# elpc-1 – Elongator complex protein 1 in Caenorhabditis elegans

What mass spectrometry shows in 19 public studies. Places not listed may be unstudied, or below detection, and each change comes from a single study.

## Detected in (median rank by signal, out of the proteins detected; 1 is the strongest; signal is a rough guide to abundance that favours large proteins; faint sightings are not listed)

  young adult	#1200 of 5200 (2 studies, 740 to 1600)
  gonad	#1200 of 2500 (1 study)
  embryo	#1200 of 1900 (1 study)
  whole animal	#2000 of 5000 (3 studies, 1300 to 2100)
  larva	#1900 of 3300 (1 study)
  whole organism	#2200 of 4100 (6 studies, 690 to 3300)
  whole body	#2800 of 5100 (4 studies, 2700 to 3000)

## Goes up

  L3 larvae (exiting dauer) vs dauer larvae — whole daf-2(e1370) mutant Caenorhabditis elegans larvae — 4× (n=3)
  added Sip1 vs no added chaperone — insoluble fraction of lysate from non-synchronized hsp-17 deletion Caenorhabditis elegans heated at 37 °C — 5.7× (n=4)

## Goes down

  added Sip1 vs no added chaperone — soluble fraction of lysate from non-synchronized hsp-17 deletion Caenorhabditis elegans heated at 37 °C — 2.8× (n=4)

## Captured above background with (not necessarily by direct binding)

  Sip1 pull-down vs pre-immune serum control, at 20 °C — antiserum co-immunoprecipitations from lysate of mixed-stage Caenorhabditis elegans worms — 2.5× (n=3)
  Hsp16.2 pull-down vs pre-immune serum control, at 20 °C — antiserum co-immunoprecipitations from lysate of mixed-stage Caenorhabditis elegans worms — 2.6× (n=3)
  Sip1 pull-down vs pre-immune serum control, at 37 °C — antiserum co-immunoprecipitations from lysate of mixed-stage Caenorhabditis elegans worms — quantified only in Sip1 37 °C (n=3)
  Hsp16.2 pull-down vs pre-immune serum control, at 37 °C — antiserum co-immunoprecipitations from lysate of mixed-stage Caenorhabditis elegans worms — quantified only in Hsp16.2 37 °C (n=3)